Cricetulus griseus I79_012288 (RNA-binding protein 25)

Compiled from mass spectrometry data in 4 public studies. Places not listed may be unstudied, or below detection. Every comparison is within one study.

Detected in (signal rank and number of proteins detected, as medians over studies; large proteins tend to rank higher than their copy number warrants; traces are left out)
• CHO-K1GS cells  no. 490 of 4700 (1 study)
• CHO-K1 cells  no. 850 of 4400 (3 studies, 510 to 940)
• V79 cells  no. 1400 of 2200 (1 study)